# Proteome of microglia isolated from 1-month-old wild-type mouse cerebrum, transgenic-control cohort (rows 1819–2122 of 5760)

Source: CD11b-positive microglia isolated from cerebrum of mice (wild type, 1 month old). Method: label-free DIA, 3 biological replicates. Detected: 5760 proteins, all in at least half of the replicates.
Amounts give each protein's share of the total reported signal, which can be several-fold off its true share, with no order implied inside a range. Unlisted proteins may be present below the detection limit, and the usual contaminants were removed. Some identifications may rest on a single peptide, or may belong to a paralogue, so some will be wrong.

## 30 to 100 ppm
Abcc3
Abraxas2
Acin1
Acot2
Acp6
Acsl4
Acyp1
Adk
Ado
Adpgk
Akr1e2
Akt1
Alyref
Anp32e
Apool
Arhgap5
Arpc1a
Arsg
Atad1
Atl3
Atp13a1
Atp1a3
Atp2c1
Atxn2l
Aup1
Babam1
Bak1
Bcan
Bclaf1
Bid
Bles03
Blnk
Bola1
Bsg
Cbl
Ccdc47
Cd82
Cdk5rap3
Cep135
Cept1
Cggbp1
Chchd2
Chmp2a
Ciao2b
Cirbp
Cisd1
Ckap5
Clasp1
Clip1
Clns1a
Cmtm7
Copg2
Cops7b
Cpt1a
Cpt2
Crk
Cryzl1
Csde1
Cstf2
Cul3
Cul5
Dcun1d1
Ddx42
Dhrs4
Dhrs7b
Dnajc3
Dnajc7
Dnm1
Dnm1l
Dock11
Dpm1
Dpm3
Dpy19l1
Drg2
Dusp3
Dynlt1
Eea1
Efl1
Eif2a
Eif2b5
Eif3f
Eif3k
Eif5b
Elovl1
Emc4
Emc8
Emd
Enah
Eps15l1
Exoc1
Exoc2
Exoc6b
Exoc8
Faim
Fam114a2
Fbll1
Fbxo22
Fhod1
Flnc
G3bp1
Galns
Gcc2
Ggh
Ggps1
Glg1
Gna15
Gnao1
Gng5
Gpaa1
Gss
Gstm5
Gtf2i
Gtpbp1
H2-K1
Hacd3
Heatr5a
Hgs
Hnrnpll
Hpcal1
Igsf10
Ilvbl
Inppl1
Irf5
Itpr2
Itsn2
Kif27
Klc1
Klc4
Lamtor4
Lamtor5
Lcp2
Lin7c
Lman1
Lpcat1
Ltf
Magoh
Magt1
Manba
Map2k6
Mboat7
Mien1
Mms19
Mmut
Mob2
Mpc1
Mpeg1
Mrpl12
Mtch1
Mtrex
Mvp
Myadm
Myh9
Myl12b
Myo1b
Myo1e
Ncald
Nck1
Ndufb1
Nek9
Nhlrc3
Nif3l1
Nme3
Nop56
Nploc4
Nrbp1
Nsun2
Nt5c2
Nudt16l1
Nudt2
Osbpl10
P2rx4
Pacc1
Pacs2
Pag1
Parp1
Pbdc1
Pcnt
Pctp
Pcyox1l
Pdhx
Pdk3
Pds5b
Pfdn5
Pigs
Pik3cg
Pin4
Pithd1
Plcg1
Plcl1
Plekhf2
Plod1
Pmpca
Ppm1a
Ppp1r14b
Ppp1r21
Ppp1r8
Ppp6r3
Prcp
Prdx4
Prkar2a
Prorsd1
Prpf40a
Psip1
Psme3
Psme4
Ptgr1
Ptpn11
Ptpra
Ptpre
Ptrh2
Pxn
Q8C5K5, Uncharacterized protein CXorf38 homolog
Q9D2X8, Uncharacterized protein C8orf76 homolog
Rab12
Rab27a
Rab35
Rab5b
Rac3
Ranbp3
Rbm25
Rbmxl1
Rcc1
Rheb
Rnf114
Rnmt
Rock1
Rpe
Rpl19
Rpl27
Rpl28
Rps21
Rraga
Safb2
Sar1b
Scara3
Sec11c
Sec23b
Selenot
Septin9
Serinc3
Serpinb6
Set
Sez6l2
Sf1
Sf3b6
Slc1a3
Slc25a1
Slc25a10
Slc25a13
Slc25a18
Slc44a2
Smc3
Snrnp200
Snrpa
Snx9
Sorcs2
Sptan1
Srp14
Srprb
Stard3nl
Stat5b
Stmn1
Sts
Stx4
Stx8
Sun2
Synj1
Syt1
Taok1
Tbc1d15
Tgfbr1
Thumpd3
Tifa
Tiprl
Tlr7
Tmco1
Tmem11
Tmem19
Tmsb10
Tnfaip3
Tprkb
Trex1
Trnt1
Tsc22d4
Tubg1
Txnrd2
U2af1
Uba6
Ube2e1
Ube2e3
Uchl1
Ufsp2
Upf1
Uqcrfs1
Usp7
Vat1
Vps36
Vps39
Vps45
Vps53
Washc2
Washc3
Wdfy3
Xrn2